# Effect of 11-day hindlimb immobilization on cationic metabolites in gastrocnemius of muscle-specific FoxO1,3,4 triple-knockout mice

Mice lacking FoxO1, FoxO3 and FoxO4 in skeletal muscle had the right hindlimb held still in a glued plastic tube for 11 days. Their gastrocnemius was compared with that of non-immobilized knockout mice. Removing these transcription factors blocks the atrophy that disuse normally causes. Cationic metabolites were measured by capillary electrophoresis time-of-flight mass spectrometry.

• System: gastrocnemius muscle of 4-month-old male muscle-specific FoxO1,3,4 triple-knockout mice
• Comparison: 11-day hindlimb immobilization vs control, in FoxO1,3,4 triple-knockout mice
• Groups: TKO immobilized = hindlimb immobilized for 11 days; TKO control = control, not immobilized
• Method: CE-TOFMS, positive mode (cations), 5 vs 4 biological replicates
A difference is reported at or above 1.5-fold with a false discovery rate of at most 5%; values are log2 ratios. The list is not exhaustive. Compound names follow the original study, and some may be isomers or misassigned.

Of 121 compounds compared, 4 were higher and 3 lower in “TKO immobilized” than in “TKO control”.

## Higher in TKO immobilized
{"metabolite": "Putrescine", "log2_ratio": "+1.0", "same_direction_in": "5/5"}
{"metabolite": "Glycerophosphocholine", "log2_ratio": "+0.8", "same_direction_in": "5/5"}
{"metabolite": "3-Hydroxyisovalerylcarnitine", "log2_ratio": "+0.7", "same_direction_in": "5/5"}
{"metabolite": "CDP-ethanolamine", "log2_ratio": "+0.6", "same_direction_in": "5/5"}

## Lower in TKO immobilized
{"compound": "Hydroxyproline", "log2_ratio": -1.5, "same_direction_in": "5/5"}
{"compound": "CAR 4:0", "log2_ratio": -1.1, "same_direction_in": "5/5"}
{"compound": "1-Pyrroline-5-carboxylic acid", "log2_ratio": -0.6, "same_direction_in": "5/5"}

A few metabolites shift. Hydroxyproline, butyrylcarnitine (CAR 4:0) and 1-pyrroline-5-carboxylic acid fall, while putrescine, glycerophosphocholine, 3-hydroxyisovalerylcarnitine and CDP-ethanolamine rise.